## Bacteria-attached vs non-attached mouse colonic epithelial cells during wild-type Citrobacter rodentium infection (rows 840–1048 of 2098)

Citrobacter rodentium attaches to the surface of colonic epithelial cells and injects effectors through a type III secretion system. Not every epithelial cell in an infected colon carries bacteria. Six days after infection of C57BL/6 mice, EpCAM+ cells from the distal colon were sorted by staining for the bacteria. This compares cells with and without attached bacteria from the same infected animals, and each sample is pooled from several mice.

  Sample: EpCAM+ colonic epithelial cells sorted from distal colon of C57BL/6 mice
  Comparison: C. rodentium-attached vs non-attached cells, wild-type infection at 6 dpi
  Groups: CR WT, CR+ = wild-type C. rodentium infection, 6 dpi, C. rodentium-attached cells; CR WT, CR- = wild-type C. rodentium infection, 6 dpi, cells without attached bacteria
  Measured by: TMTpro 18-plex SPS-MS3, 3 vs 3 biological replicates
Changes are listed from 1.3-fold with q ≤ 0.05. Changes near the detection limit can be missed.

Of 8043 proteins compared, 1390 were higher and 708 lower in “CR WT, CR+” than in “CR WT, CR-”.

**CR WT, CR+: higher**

| symbol | name | factor | same direction in | q |
| --- | --- | --- | --- | --- |
| carA | Carbamoyl-phosphate synthase small chain | 9.4× | 3/3 | 0.006 |
| aspS | Aspartate--tRNA ligase | 9.4× | 3/3 | 0.004 |
| rraA | Regulator of ribonuclease activity A | 9.4× | 3/3 | 0.003 |
| crp | cAMP-activated global transcriptional regulator CRP | 9.4× | 3/3 | 0.003 |
| sdhA | Succinate dehydrogenase flavoprotein subunit | 9.4× | 3/3 | 0.003 |
| azoR | FMN dependent NADH:quinone oxidoreductase | 9.4× | 3/3 | 0.003 |
| sucC | Succinate--CoA ligase | 9.4× | 3/3 | 0.003 |
| ROD_05091 | Putative exported protein | 9.4× | 3/3 | 0.005 |
| ROD_19051 | Probable transcriptional regulatory protein ROD_19051 | 9.4× | 3/3 | 0.004 |
| acs | Acetyl-coenzyme A synthetase | 9.4× | 3/3 | 0.003 |
| serS | Serine--tRNA ligase | 9.4× | 3/3 | 0.004 |
| rlpA | Endolytic peptidoglycan transglycosylase RlpA | 9.3× | 3/3 | 0.003 |
| fnr | Fumarate and nitrate reduction regulatory protein | 9.3× | 3/3 | 0.003 |
| ROD_01681 | UPF0325 protein ROD_01681 | 9.3× | 3/3 | 0.004 |
| dsbC | Thiol:disulfide interchange protein | 9.3× | 3/3 | 0.004 |
| sitB | Iron ABC transporter, ATP-binding protein | 9.3× | 3/3 | 0.003 |
| lpoB | Penicillin-binding protein activator LpoB | 9.3× | 3/3 | 0.003 |
| cysI | Sulfite reductase | 9.3× | 3/3 | 0.003 |
| accD | Acetyl-coenzyme A carboxylase carboxyl transferase subunit beta | 9.3× | 3/3 | 0.003 |
| phoB | Phosphate regulon transcriptional regulatory protein PhoB | 9.3× | 3/3 | 0.003 |
| fbaB | Fructose-bisphosphate aldolase class 1 | 9.2× | 3/3 | 0.003 |
| mpl | UDP-N-acetylmuramate--L-alanyl-gamma-D-glutamyl-meso-2,6-diaminoheptandioate ligase | 9.2× | 3/3 | 0.008 |
| secB | Protein-export protein SecB | 9.2× | 3/3 | 0.003 |
| eco | Ecotin | 9.2× | 3/3 | 0.003 |
| damX | Cell division protein DamX | 9.2× | 3/3 | 0.003 |
| rpsI | 30S ribosomal protein S9 | 9.2× | 3/3 | 0.003 |
| ROD_p2261 | Putative exported protein | 9.2× | 3/3 | 0.004 |
| accB | Biotin carboxyl carrier protein of acetyl-CoA carboxylase | 9.2× | 3/3 | 0.003 |
| purH | Bifunctional purine biosynthesis protein PurH | 9.2× | 3/3 | 0.003 |
| argB | Acetylglutamate kinase | 9.2× | 3/3 | 0.003 |
| acnB | Aconitate hydratase B | 9.2× | 3/3 | 0.003 |
| ROD_35281 | CopG family transcriptional regulator | 9.2× | 3/3 | 0.003 |
| thiI | tRNA sulfurtransferase | 9.2× | 3/3 | 0.005 |
| sitA | Iron ABC transporter, substrate-binding protein | 9.2× | 3/3 | 0.003 |
| accA | Acetyl-coenzyme A carboxylase carboxyl transferase subunit alpha | 9.2× | 3/3 | 0.003 |
| luxS | S-ribosylhomocysteine lyase | 9.1× | 3/3 | 0.003 |
| sucA | oxoglutarate dehydrogenase (succinyl-transferring) | 9.1× | 3/3 | 0.003 |
| ompF | Outer membrane protein F | 9.1× | 3/3 | 0.009 |
| rplB | 50S ribosomal protein L2 | 9.1× | 3/3 | 0.003 |
| rpsB | 30S ribosomal protein S2 | 9.1× | 3/3 | 0.003 |
| lpdA | Dihydrolipoyl dehydrogenase | 9.1× | 3/3 | 0.003 |
| leuS | Leucine--tRNA ligase | 9.1× | 3/3 | 0.003 |
| carB | Carbamoyl-phosphate synthase large chain | 9.1× | 3/3 | 0.004 |
| nadE | NH(3)-dependent NAD(+) synthetase | 9.1× | 3/3 | 0.003 |
| asnB | Asparagine synthetase B [glutamine-hydrolyzing] | 9.1× | 3/3 | 0.003 |
| rplT | 50S ribosomal protein L20 | 9.1× | 3/3 | 0.003 |
| minE | Cell division topological specificity factor | 9.1× | 3/3 | 0.003 |
| gpmI | 2,3-bisphosphoglycerate-independent phosphoglycerate mutase | 9× | 3/3 | 0.003 |
| dksA | RNA polymerase-binding transcription factor DksA | 9× | 3/3 | 0.004 |
| ROD_04751 | UPF0234 protein ROD_04751 | 9× | 3/3 | 0.003 |
| gltD | Glutamate synthase (NADPH) small subunit | 9× | 3/3 | 0.003 |
| srmB | ATP-dependent RNA helicase SrmB | 9× | 3/3 | 0.004 |
| rfbA | Glucose-1-phosphate thymidylyltransferase | 9× | 3/3 | 0.003 |
| gloB | Hydroxyacylglutathione hydrolase | 9× | 3/3 | 0.003 |
| rplX | 50S ribosomal protein L24 | 9× | 3/3 | 0.005 |
| xthA | Exodeoxyribonuclease III | 9× | 3/3 | 0.003 |
| nrdF | Ribonucleoside-diphosphate reductase subunit beta | 9× | 3/3 | 0.003 |
| radA | DNA repair protein RadA | 9× | 3/3 | 0.003 |
| fabG | 3-oxoacyl-[acyl-carrier-protein] reductase | 8.9× | 3/3 | 0.004 |
| ROD_12011 | ABC transporter, periplasmic binding component | 8.9× | 3/3 | 0.003 |
| nusB | Transcription antitermination protein NusB | 8.9× | 3/3 | 0.004 |
| rnc | Ribonuclease 3 | 8.9× | 3/3 | 0.003 |
| gst | Glutathione S-transferase | 8.9× | 3/3 | 0.003 |
| nuoF | NADH-quinone oxidoreductase subunit F | 8.9× | 3/3 | 0.005 |
| pyrI | Aspartate carbamoyltransferase regulatory chain | 8.9× | 3/3 | 0.003 |
| atpD | ATP synthase subunit beta | 8.9× | 3/3 | 0.003 |
| gyrA | DNA gyrase subunit A | 8.9× | 3/3 | 0.003 |
| rps16 | 30S ribosomal protein S16 | 8.9× | 3/3 | 0.004 |
| asd | Aspartate-semialdehyde dehydrogenase | 8.9× | 3/3 | 0.005 |
| engD | Ribosome-binding ATPase YchF | 8.9× | 3/3 | 0.005 |
| hmpA | Flavohemoprotein | 8.9× | 3/3 | 0.005 |
| mrp | Iron-sulfur cluster carrier protein | 8.8× | 3/3 | 0.003 |
| ilvI | Acetolactate synthase | 8.8× | 3/3 | 0.003 |
| ppiB | Peptidyl-prolyl cis-trans isomerase | 8.8× | 3/3 | 0.003 |
| espA | T3SS translocator protein EspA | 8.8× | 3/3 | 0.003 |
| artI | Arginine ABC transporter, substrate-binding protein | 8.8× | 3/3 | 0.003 |
| aroB | 3-dehydroquinate synthase | 8.8× | 3/3 | 0.004 |
| ROD_09521 | Thioredoxin reductase | 8.8× | 3/3 | 0.004 |
| ROD_18721 | Putative signal transduction protein | 8.8× | 3/3 | 0.003 |
| ROD_06721 | PhoH-like protein | 8.8× | 3/3 | 0.003 |
| ROD_14601 | Putative exported protein | 8.8× | 3/3 | 0.004 |
| ROD_44171 | Putative transcription accessory protein | 8.8× | 3/3 | 0.003 |
| valS | Valine--tRNA ligase | 8.7× | 3/3 | 0.003 |
| codA | Cytosine deaminase | 8.7× | 3/3 | 0.006 |
| ler | Ler transcriptional regulator | 8.7× | 3/3 | 0.005 |
| entE | Enterobactin synthetase component E | 8.7× | 3/3 | 0.003 |
| pyrG | CTP synthase | 8.7× | 3/3 | 0.003 |
| dcd | dCTP deaminase | 8.7× | 3/3 | 0.007 |
| ahpF | Alkyl hydroperoxide reductase subunit F | 8.7× | 3/3 | 0.007 |
| ROD_33731 | Protein adenylyltransferase | 8.7× | 3/3 | 0.003 |
| rplO | 50S ribosomal protein L15 | 8.7× | 3/3 | 0.004 |
| ghrA | Glyoxylate/hydroxypyruvate reductase A | 8.7× | 3/3 | 0.004 |
| ompT | Protease 7 | 8.7× | 3/3 | 0.004 |
| ilvB | Acetolactate synthase | 8.7× | 3/3 | 0.003 |
| ROD_11151 | UPF0312 protein ROD_11151 | 8.7× | 3/3 | 0.003 |
| pstB | Phosphate ABC transporter, ATP-binding protein | 8.6× | 3/3 | 0.008 |
| murG | UDP-N-acetylglucosamine--N-acetylmuramyl-(pentapeptide) pyrophosphoryl-undecaprenol N-acetylglucosamine transferase | 8.6× | 3/3 | 0.006 |
| fabD | Malonyl CoA-acyl carrier protein transacylase | 8.6× | 3/3 | 0.01 |
| trpA | Tryptophan synthase alpha chain | 8.6× | 3/3 | 0.003 |
| ROD_15441 | Malto-oligosyltrehalose trehalohydrolase | 8.6× | 3/3 | 0.003 |
| yodA | Putative metal-binding protein | 8.6× | 3/3 | 0.01 |
| ROD_18851 | Putative membrane protein | 8.6× | 3/3 | 0.004 |
| hisD | Histidinol dehydrogenase | 8.6× | 3/3 | 0.004 |
| orn | Oligoribonuclease | 8.6× | 3/3 | 0.006 |

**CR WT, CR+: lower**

| gene | description | factor | same direction in | q |
| --- | --- | --- | --- | --- |
| Hk2 | Hexokinase-2 | 1.6× | 3/3 | 0.04 |
| Ttc1 | Tetratricopeptide repeat protein 1 | 1.6× | 3/3 | 0.02 |
| Armc1 | Armadillo repeat-containing protein 1 | 1.6× | 3/3 | 0.04 |
| Tnip1 | TNFAIP3-interacting protein 1 | 1.6× | 3/3 | 0.03 |
| Tfrc | Transferrin receptor protein 1 | 1.6× | 3/3 | 0.02 |
| Casp6 | Caspase-6 | 1.6× | 3/3 | 0.02 |
| Stip1 | Stress-induced-phosphoprotein 1 | 1.6× | 3/3 | 0.008 |
| Casp8ap2 | CASP8-associated protein 2 | 1.6× | 3/3 | 0.05 |
| Znf414 | Zinc finger protein 414 | 1.6× | 3/3 | 0.05 |
| Slc29a1 | Equilibrative nucleoside transporter 1 | 1.6× | 3/3 | 0.02 |
| Ranbp1 | Ran-specific GTPase-activating protein | 1.6× | 3/3 | 0.03 |
| Engase | Cytosolic endo-beta-N-acetylglucosaminidase | 1.6× | 3/3 | 0.02 |
| Mrm1 | rRNA methyltransferase 1, mitochondrial | 1.5× | 3/3 | 0.03 |
| Dynll2 | Dynein light chain 2, cytoplasmic | 1.5× | 3/3 | 0.03 |
| Edf1 | Endothelial differentiation-related factor 1 | 1.5× | 3/3 | 0.03 |
| Q91V76 | Ester hydrolase C11orf54 homolog | 1.5× | 3/3 | 0.05 |
| Fis1 | Mitochondrial fission 1 protein | 1.5× | 3/3 | 0.02 |
| Rpp14 | Ribonuclease P protein subunit p14 | 1.5× | 3/3 | 0.04 |
| Elf2 | ETS-related transcription factor Elf-2 | 1.5× | 3/3 | 0.05 |
| Tnpo3 | Transportin-3 | 1.5× | 3/3 | 0.02 |
| Tpt1 | Translationally-controlled tumor protein | 1.5× | 3/3 | 0.02 |
| Cstb | Cystatin-B | 1.5× | 3/3 | 0.01 |
| Exosc9 | Exosome complex component RRP45 | 1.5× | 3/3 | 0.02 |
| Ripk1 | Receptor-interacting serine/threonine-protein kinase 1 | 1.5× | 3/3 | 0.03 |
| Chmp1a | Charged multivesicular body protein 1a | 1.5× | 3/3 | 0.01 |
| Ubqln2 | Ubiquilin-2 | 1.5× | 3/3 | 0.01 |
| Sh3bgrl3 | SH3 domain-binding glutamic acid-rich-like protein 3 | 1.5× | 3/3 | 0.05 |
| Nasp | Nuclear autoantigenic sperm protein | 1.5× | 3/3 | 0.02 |
| Fasn | Fatty acid synthase | 1.5× | 3/3 | 0.02 |
| Trim27 | Zinc finger protein RFP | 1.5× | 3/3 | 0.04 |
| Tnfrsf11a | Tumor necrosis factor receptor superfamily member 11A | 1.5× | 3/3 | 0.05 |
| Ddx28 | Probable ATP-dependent RNA helicase DDX28 | 1.5× | 3/3 | 0.01 |
| Rbm3 | RNA-binding protein 3 | 1.5× | 3/3 | 0.02 |
| Ybx1 | Y-box-binding protein 1 | 1.5× | 3/3 | 0.02 |
| Esco2 | N-acetyltransferase ESCO2 | 1.5× | 3/3 | 0.04 |
| Coa8 | Cytochrome c oxidase assembly factor 8 | 1.5× | 3/3 | 0.02 |
| Sdc1 | Syndecan-1 | 1.5× | 3/3 | 0.03 |
| Igsf8 | Immunoglobulin superfamily member 8 | 1.5× | 3/3 | 0.02 |
| Blmh | Bleomycin hydrolase | 1.5× | 3/3 | 0.02 |
| Got1 | Aspartate aminotransferase, cytoplasmic | 1.5× | 3/3 | 0.05 |
| Pola2 | DNA polymerase alpha subunit B | 1.5× | 3/3 | 0.03 |
| Zbed4 | Zinc finger BED domain-containing protein 4 | 1.5× | 3/3 | 0.05 |
| Znf280c | Zinc finger protein 280C | 1.5× | 3/3 | 0.03 |
| Nxt1 | NTF2-related export protein 1 | 1.5× | 3/3 | 0.05 |
| Cep131 | Centrosomal protein of 131 kDa | 1.5× | 3/3 | 0.02 |
| Rpa3 | Replication protein A 14 kDa subunit | 1.5× | 3/3 | 0.04 |
| Ppat | Amidophosphoribosyltransferase | 1.5× | 3/3 | 0.03 |
| Enpp1 | Ectonucleotide pyrophosphatase/phosphodiesterase family member 1 | 1.5× | 3/3 | 0.02 |
| Rcc2 | Protein RCC2 | 1.5× | 3/3 | 0.02 |
| Clic6 | Chloride intracellular channel protein 6 | 1.5× | 3/3 | 0.02 |
| Smarcc1 | SWI/SNF complex subunit SMARCC1 | 1.5× | 3/3 | 0.02 |
| Nepro | Nucleolus and neural progenitor protein | 1.5× | 3/3 | 0.03 |
| Rnf145 | RING finger protein 145 | 1.5× | 3/3 | 0.04 |
| Arhgap11a | Rho GTPase-activating protein 11A | 1.5× | 3/3 | 0.04 |
| Orc4 | Origin recognition complex subunit 4 | 1.5× | 3/3 | 0.03 |
| Znrd2 | Protein ZNRD2 | 1.5× | 3/3 | 0.02 |
| Ppp2r1b | Serine/threonine-protein phosphatase 2A 65 kDa regulatory subunit A beta isoform | 1.5× | 3/3 | 0.03 |
| Cox7a2l | Cytochrome c oxidase subunit 7A2-like, mitochondrial | 1.5× | 3/3 | 0.02 |
| Ubap1 | Ubiquitin-associated protein 1 | 1.5× | 3/3 | 0.03 |
| Orc1 | Origin recognition complex subunit 1 | 1.5× | 3/3 | 0.04 |
| Lgals3bp | Galectin-3-binding protein | 1.5× | 3/3 | 0.02 |
| Orc5 | Origin recognition complex subunit 5 | 1.5× | 3/3 | 0.03 |
| Cenpp | Centromere protein P | 1.5× | 3/3 | 0.04 |
| Tlk1 | Serine/threonine-protein kinase tousled-like 1 | 1.5× | 3/3 | 0.05 |
| Nek1 | Serine/threonine-protein kinase Nek1 | 1.5× | 3/3 | 0.04 |
| Znf740 | Zinc finger protein 740 | 1.5× | 3/3 | 0.05 |
| Isg20l2 | Interferon-stimulated 20 kDa exonuclease-like 2 | 1.5× | 3/3 | 0.02 |
| Naca | Nascent polypeptide-associated complex subunit alpha, muscle-specific form | 1.5× | 3/3 | 0.02 |
| Lyar | Cell growth-regulating nucleolar protein | 1.5× | 3/3 | 0.02 |
| Fcsk | L-fucose kinase | 1.5× | 3/3 | 0.05 |
| Polrmt | DNA-directed RNA polymerase, mitochondrial | 1.5× | 3/3 | 0.01 |
| Sh3gl1 | Endophilin-A2 | 1.5× | 3/3 | 0.01 |
| Terf2 | Telomeric repeat-binding factor 2 | 1.5× | 3/3 | 0.04 |
| Gsdme | Gasdermin-E | 1.5× | 3/3 | 0.03 |
| Dnajc7 | DnaJ homolog subfamily C member 7 | 1.5× | 3/3 | 0.01 |
| Apex1 | DNA repair nuclease/redox regulator APEX1 | 1.5× | 3/3 | 0.02 |
| Rock2 | Rho-associated protein kinase 2 | 1.5× | 3/3 | 0.02 |
| Zcchc7 | Zinc finger CCHC domain-containing protein 7 | 1.5× | 3/3 | 0.05 |
| Znf865 | Zinc finger protein 865 | 1.5× | 3/3 | 0.05 |
| Baz1b | Tyrosine-protein kinase BAZ1B | 1.5× | 3/3 | 0.02 |
| Mta1 | Metastasis-associated protein MTA1 | 1.5× | 3/3 | 0.03 |
| Ipo5 | Importin-5 | 1.5× | 3/3 | 0.02 |
| Exosc3 | Exosome complex component RRP40 | 1.5× | 3/3 | 0.01 |
| Fhod1 | FH1/FH2 domain-containing protein 1 | 1.5× | 3/3 | 0.05 |
| Nsd1 | Histone-lysine N-methyltransferase, H3 lysine-36 specific | 1.5× | 3/3 | 0.03 |
| Mecom | Histone-lysine N-methyltransferase MECOM | 1.5× | 3/3 | 0.02 |
| Exosc8 | Exosome complex component RRP43 | 1.5× | 3/3 | 0.03 |
| Znf106 | Zinc finger protein 106 | 1.5× | 3/3 | 0.02 |
| Wdr77 | Methylosome protein WDR77 | 1.5× | 3/3 | 0.04 |
| Mgme1 | Mitochondrial genome maintenance exonuclease 1 | 1.5× | 3/3 | 0.02 |
| Cdk5rap1 | Mitochondrial tRNA methylthiotransferase CDK5RAP1 | 1.5× | 3/3 | 0.03 |
| Rnf220 | E3 ubiquitin-protein ligase Rnf220 | 1.5× | 3/3 | 0.03 |
| Aoc1 | Diamine oxidase [copper-containing] | 1.5× | 3/3 | 0.01 |
| Yeats2 | YEATS domain-containing protein 2 | 1.5× | 3/3 | 0.02 |
| Epha2 | Ephrin type-A receptor 2 | 1.5× | 3/3 | 0.02 |
| Clic1 | Chloride intracellular channel protein 1 | 1.5× | 3/3 | 0.02 |
| Fam185a | Protein FAM185A | 1.5× | 3/3 | 0.02 |
| Smc2 | Structural maintenance of chromosomes protein 2 | 1.5× | 3/3 | 0.03 |
| Txnl1 | Thioredoxin-like protein 1 | 1.5× | 3/3 | 0.03 |
| Ruvbl2 | RuvB-like 2 | 1.5× | 3/3 | 0.03 |
| Phip | PH-interacting protein | 1.5× | 3/3 | 0.03 |
| Clca3a1 | Calcium-activated chloride channel regulator 3A-1 | 1.5× | 3/3 | 0.02 |
| Kiaa1328 | Protein hinderin | 1.5× | 3/3 | 0.05 |
| Smc5 | Structural maintenance of chromosomes protein 5 | 1.5× | 3/3 | 0.03 |
| Sgta | Small glutamine-rich tetratricopeptide repeat-containing protein alpha | 1.5× | 3/3 | 0.04 |